**Amuc_0721 Fructose-bisphosphate aldolase in Akkermansia muciniphila**

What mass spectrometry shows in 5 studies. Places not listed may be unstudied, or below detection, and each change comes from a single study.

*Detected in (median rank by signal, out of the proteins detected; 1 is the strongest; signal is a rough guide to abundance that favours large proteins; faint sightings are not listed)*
- cultured cells: no. 71 of 710 (3 studies, 56 to 83)
- feces (Mus musculus with Bacteroides caecimuris with Akkermansia muciniphila): no. 950 of 3900 (1 study)

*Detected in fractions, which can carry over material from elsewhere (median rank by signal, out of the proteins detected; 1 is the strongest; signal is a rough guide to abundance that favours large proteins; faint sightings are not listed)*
- cultured cells, EV-free supernatant: no. 24 of 1000 (1 study)
- cultured cells, extracellular vesicles: no. 250 of 1200 (1 study)

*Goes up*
- feces of gnotobiotic mice colonized with Bacteroides caecimuris; added Akkermansia muciniphila vs Bacteroides caecimuris alone, in control mice: quantified only in wild type, +Akkermansia (n=6)
- feces of gnotobiotic mice colonized with Bacteroides caecimuris; added Akkermansia muciniphila vs Bacteroides caecimuris alone, in Hsp60-deleted mice: quantified only in Hsp60 deletion, +Akkermansia (n=6)

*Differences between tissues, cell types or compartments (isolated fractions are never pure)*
- secreted fractions of Akkermansia muciniphila culture medium; extracellular vesicles vs EV-free supernatant: 11-fold lower (n=3)